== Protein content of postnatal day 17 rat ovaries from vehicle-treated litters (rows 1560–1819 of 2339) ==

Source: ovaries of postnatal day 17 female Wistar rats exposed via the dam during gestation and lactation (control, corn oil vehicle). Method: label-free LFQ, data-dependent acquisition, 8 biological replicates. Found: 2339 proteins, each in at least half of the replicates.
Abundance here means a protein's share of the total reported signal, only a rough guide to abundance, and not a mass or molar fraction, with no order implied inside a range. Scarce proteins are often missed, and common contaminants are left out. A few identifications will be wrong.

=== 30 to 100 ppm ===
gene	protein_name
Ago2	Protein argonaute-2
Aif1l	Allograft inflammatory factor 1-like
Akap12	A-kinase anchor protein 12
Anapc1	Anaphase promoting complex subunit 1
Ankfy1	Rabankyrin-5
Arl8b	ADP-ribosylation factor-like protein 8B
Arpc5	Actin-related protein 2/3 complex subunit 5
Bhmt	Betaine--homocysteine S-methyltransferase 1
Cars1	Cysteine--tRNA ligase, cytoplasmic
Casp7	
Ccdc47	PAT complex subunit CCDC47
Cfl2	Cofilin 2
Chtop	Chromatin target of PRMT1 protein
Cnot1	CCR4-NOT transcription complex, subunit 1
Coro1a	Coronin-1A
Ctsl	Procathepsin L
Cyp51a1	Lanosterol 14-alpha demethylase
Czib	CXXC motif containing zinc binding protein
Ddah1	N(G),N(G)-dimethylarginine dimethylaminohydrolase 1
Ddx39a	ATP-dependent RNA helicase DDX39A
Ddx50	RNA helicase
Dlg1	Disks large homolog 1
Dnaja3	DnaJ heat shock protein family (Hsp40) member A3
Dnajb11	DnaJ homolog subfamily B member 11
Dnajc13	DnaJ heat shock protein family (Hsp40) member C13
Ehd4	EH-domain containing 4
Eif2b1	Translation initiation factor eIF2B subunit alpha
Emc2	ER membrane protein complex subunit 2
Ero1a	ERO1-like protein alpha
Ethe1	
Fbln1	Fibulin-1
Fxr2	Fxr2 protein
Gar1	H/ACA ribonucleoprotein complex subunit 1
Gnb4	Guanine nucleotide-binding protein subunit beta-4
Gnl1	Guanine nucleotide-binding protein-like 1
Gpx3	Glutathione peroxidase 3
Gss	Glutathione synthetase
Gstz1	Maleylacetoacetate isomerase
Idi1	Isopentenyl-diphosphate Delta-isomerase 1
Impdh1	Inosine-5'-monophosphate dehydrogenase 1
Khdc3	KH domain-containing protein 3
Kyat1	Kynurenine--oxoglutarate transaminase 1
Lsm3	U6 snRNA-associated Sm-like protein LSm3
Lxn	Latexin
Mbd3	Methyl-CpG binding domain protein 3
Mbnl2	Muscleblind-like protein 2
Mgst3	Microsomal glutathione S-transferase 3
Mmut	Methylmalonyl-CoA mutase, mitochondrial
Mpi	Mannose-6-phosphate isomerase
Mrc1	Macrophage mannose receptor 1
Nae1	NEDD8-activating enzyme E1 regulatory subunit
Ncln	BOS complex subunit NCLN
Nploc4	Nuclear protein localization protein 4 homolog
Npm2	
Nup98	Nuclear pore complex protein Nup98-Nup96
Ociad1	OCIA domain-containing protein 1
Oga	Protein O-GlcNAcase
P20767	Ig lambda-2 chain C region
Pdcd5	Programmed cell death protein 5
Pdp1	[Pyruvate dehydrogenase [acetyl-transferring]]-phosphatase 1, mitochondrial
Pdpr	Pyruvate dehydrogenase phosphatase regulatory subunit, mitochondrial
Pigt	Phosphatidylinositol glycan anchor biosynthesis, class T
Plin2	Perilipin
Pml	PML nuclear body scaffold
Pofut1	GDP-fucose protein O-fucosyltransferase 1
Polr2c	DNA-directed RNA polymerase II subunit RPB3
Ppm1b	Protein phosphatase 1B
Ptpn9	Tyrosine-protein phosphatase non-receptor type 9
Pus7	Pseudouridylate synthase 7 homolog
Qsox2	Sulfhydryl oxidase
Rala/Ralb	Ras-related protein Ral-A
Rbp4	Retinol-binding protein 4
Rnmt	mRNA cap guanine-N(7) methyltransferase
Scfd2	Sec1 family domain containing 2
Serpind1	Heparin cofactor 2
Sil1	Nucleotide exchange factor SIL1
Snw1	SNW domain-containing protein 1
Snx18	Sorting nexin
Spr	Sepiapterin reductase
Sqstm1	Sequestosome-1
Srpk1	
Taf15	
Tapbp	TAP binding protein
Tbc1d15	TBC1 domain family, member 15
Tefm	Transcription elongation factor, mitochondrial
Timm8a	Mitochondrial import inner membrane translocase subunit Tim8 A
Tmod3	
Tomm22	Mitochondrial import receptor subunit TOM22 homolog
Tpm4	Tropomyosin alpha-4 chain
Trip12	E3 ubiquitin-protein ligase TRIP12
Ube2b	Ubiquitin-conjugating enzyme E2 B
Ublcp1	Ubiquitin-like domain-containing CTD phosphatase 1
Ubqln4	Ubiquilin-4
Uqcrq	Cytochrome b-c1 complex subunit 8
Usp10	Ubiquitin carboxyl-terminal hydrolase 10
Zfr	Zinc finger RNA-binding protein
Zyx	Zyxin

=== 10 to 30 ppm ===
symbol	name
Aak1	AP2-associated protein kinase 1
Abcd3	ATP-binding cassette sub-family D member 3
Abhd11	sn-1-specific diacylglycerol lipase ABHD11
Ace	Angiotensin-converting enzyme
Acot9	Acyl-CoA thioesterase 9
Acp2	Lysosomal acid phosphatase
Adh1	Alcohol dehydrogenase 1
Adi1	Acireductone dioxygenase
Adpgk	ADP-dependent glucokinase
Alox15	Polyunsaturated fatty acid lipoxygenase ALOX15
Amh	Muellerian-inhibiting factor
Ap1m1	AP-1 complex subunit mu-1
Arhgap17	Rho GTPase-activating protein 17
Arhgdib	
Arhgef1	Rho guanine nucleotide exchange factor 1
Arl1	ADP-ribosylation factor-like protein 1
Arsb	Arylsulfatase B
Arsl	Steryl-sulfatase
Atad1	Outer mitochondrial transmembrane helix translocase
Atp1b1	Sodium/potassium-transporting ATPase subunit beta-1
Atp5mk	ATP synthase F(0) complex subunit k, mitochondrial
Atp6v1g1	V-type proton ATPase subunit G
Bcas2	Pre-mRNA-splicing factor SPF27
Bles03	UPF0696 protein C11orf68 homolog
Bysl	Bystin
C9	Complement component C9
Cask	Peripheral plasma membrane protein CASK
Cd2ap	CD2-associated protein
Cd34	CD34 antigen isoform 2
Cdk9	Cyclin-dependent kinase 9
Chchd2	
Col3a1	Collagen alpha-1(III) chain
Cpa1	Carboxypeptidase A1
Cpne1	Copine-1
Cpsf3	Cleavage and polyadenylation specific factor 3
Csk	Tyrosine-protein kinase CSK
Cspg4	Chondroitin sulfate proteoglycan 4
Ctps1	CTP synthase
Dcun1d1	DCN1-like protein
Dnajc10	DnaJ homolog subfamily C member 10
Dnajc8	DnaJ homolog subfamily C member 8
Eif5	Eukaryotic translation initiation factor 5
Eml4	Echinoderm microtubule-associated protein-like 4
Eps15	Epidermal growth factor receptor pathway substrate 15
Eps15l1	Epidermal growth factor receptor substrate 15-like 1
Eri3	ERI1 exoribonuclease family member 3
Erlin1	Erlin-1
Etv6	Transcription factor ETV6
Fahd1	Oxaloacetate tautomerase FAHD1, mitochondrial
Fut11	GDP-fucose protein O-fucosyltransferase 4
Galc	Galactocerebrosidase
Gcsh	Glycine cleavage system H protein, mitochondrial
Git2	ARF GTPase-activating protein GIT2
Gla	Alpha-galactosidase
Gpx8	Glutathione peroxidase
Grn	Progranulin
Gsr	Glutathione reductase
Gstm6	
Gucy1b1	Guanylate cyclase soluble subunit beta-1
H1f10	H1.10 linker histone
Hdhd2	Haloacid dehalogenase-like hydrolase domain-containing protein 2
Herc4	Probable E3 ubiquitin-protein ligase HERC4
Hmbs	Porphobilinogen deaminase
Hsd17b11	Estradiol 17-beta-dehydrogenase 11
Idh3g	Isocitrate dehydrogenase [NAD] subunit gamma 1, mitochondrial
Ilkap	Integrin-linked kinase-associated serine/threonine phosphatase 2C
Impa1	Inositol monophosphatase 1
Inpp1	
Ints3	Integrator complex subunit 3
Kng1	Kininogen-1
L3hypdh	
Lcmt1	Leucine carboxyl methyltransferase 1
Lsm4	
Lsm6	U6 snRNA-associated Sm-like protein LSm6
Macf1	Microtubule-actin cross-linking factor 1
Mapkapk2	
Metap2	Methionine aminopeptidase 2
Mgll	Monoglyceride lipase
Mob4	MOB-like protein phocein
Mrps18b	Small ribosomal subunit protein mS40
Mtarc2	Mitochondrial amidoxime reducing component 2
Mtr	Methionine synthase
Myo1d	Unconventional myosin-Id
Nalcn	Sodium leak channel NALCN
Ndufb6	
Ndufs5	NADH dehydrogenase [ubiquinone] iron-sulfur protein 5
Ndufs6	NADH dehydrogenase [ubiquinone] iron-sulfur protein 6, mitochondrial
Niban2	Protein Niban 2
Nln	Neurolysin, mitochondrial
Npc2	NPC intracellular cholesterol transporter 2
Nsun2	tRNA (cytosine(34)-C(5))-methyltransferase
Nt5c2	Cytosolic purine 5'-nucleotidase
Nup62	Nuclear pore glycoprotein p62
Ogt	UDP-N-acetylglucosamine--peptide N-acetylglucosaminyltransferase 110 kDa subunit
Ostf1	Osteoclast-stimulating factor 1
Oxsr1	Serine/threonine-protein kinase OSR1
P01836	Ig kappa chain C region, A allele
P4ha2	
Pdlim7	PDZ and LIM domain protein 7
Pglyrp2	Peptidoglycan recognition protein 2
Pgrmc2	Membrane-associated progesterone receptor component 2
Pknox2	PBX/knotted 1 homeobox 2
Plbd2	Putative phospholipase B-like 2
Plpbp	Pyridoxal phosphate homeostasis protein
Pnkp	Bifunctional polynucleotide phosphatase/kinase
Pofut2	GDP-fucose protein O-fucosyltransferase 2
Pold1	DNA polymerase delta catalytic subunit
Polr1a	DNA-directed RNA polymerase I subunit RPA1
Polr1b	DNA-directed RNA polymerase I subunit RPA2
Ppp1r8	
Ppp3r1	Calcineurin subunit B type 1
Prdm16	PR/SET domain 16
Prkca/Prkcb	Protein kinase C alpha type
Prpf6	Pre-mRNA-processing factor 6
Prxl2a	Peroxiredoxin-like 2A
Psat1	Phosphoserine aminotransferase
Psmb8	Proteasome subunit beta type-8
Ptges2	Prostaglandin E synthase 2
Qrich1	Glutamine-rich 1
Rap1gds1	Rap1 GTPase-GDP dissociation stimulator 1
Rbmx	RNA-binding motif protein, X chromosome
Rhoc	Ras homolog gene family, member C
Ro60	RNA-binding protein RO60
Rsl1d1	Ribosomal L1 domain-containing protein 1
Scrn2	Secernin-2
Sdf4	45 kDa calcium-binding protein
Sec61b	
Sel1l	Protein sel-1 homolog 1
Septin8	Septin-8
Sh3gl1	Endophilin-A2
Sirt2	NAD-dependent protein deacetylase sirtuin-2
Slc25a13	Electrogenic aspartate/glutamate antiporter SLC25A13, mitochondrial
Slc27a1	Long-chain fatty acid transport protein 1
Slc39a7	Zinc transporter SLC39A7
Smad5/Smad1	Mothers against decapentaplegic homolog 5
Snx5	Sorting nexin-5
Spin1	Spindlin-1
Spryd4	SPRY domain-containing protein 4
Srpra	Signal recognition particle receptor subunit alpha
Srsf9	Serine/arginine-rich splicing factor 9
Stam	Signal transducing adaptor molecule
Stat6	Signal transducer and activator of transcription
Stk3	Serine/threonine-protein kinase 3
Thnsl2	Threonine synthase-like 2
Thoc5	THO complex subunit 5 homolog
Timm13	Mitochondrial import inner membrane translocase subunit Tim13
Timm44	Mitochondrial import inner membrane translocase subunit TIM44
Tinagl1	Tubulointerstitial nephritis antigen-like
Tln2	Talin 2
Tsg101	Tumor susceptibility gene 101 protein
Ttc1	Tetratricopeptide repeat protein 1
Uba5	Ubiquitin-like modifier-activating enzyme 5
Uchl3	Ubiquitin carboxyl-terminal hydrolase isozyme L3
Ufd1	Ubiquitin recognition factor in ER-associated degradation protein 1
Uqcr11	Cytochrome b-c1 complex subunit 10
Vasp	Vasodilator-stimulated phosphoprotein
Vps45	Vacuolar protein sorting-associated protein 45
Vrk1	Serine/threonine-protein kinase VRK1
Wdr18	WD repeat-containing protein 18
Wdr77	Methylosome protein WDR77
Xdh	Xanthine dehydrogenase/oxidase
Ybx2	Y box binding protein 2
Zfp207	RCG33491, isoform CRA_b